## Oryza sativa Os03g0210400 protein (LOC_Os03g11200)

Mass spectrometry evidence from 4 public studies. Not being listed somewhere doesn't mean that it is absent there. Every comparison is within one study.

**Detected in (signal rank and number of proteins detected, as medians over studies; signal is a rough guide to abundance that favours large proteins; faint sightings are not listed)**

leaf — rank 1100 of 4500 (2 studies, 1000 to 1200)
leaf (Oryza sativa with Magnaporthe oryzae) — rank 1200 of 2300 (1 study)
seedling — rank 1800 of 4200 (1 study)
shoot (Oryza sativa with Rhizoctonia solani) — rank 2400 of 4300 (1 study)
shoot — rank 2900 of 4300 (1 study)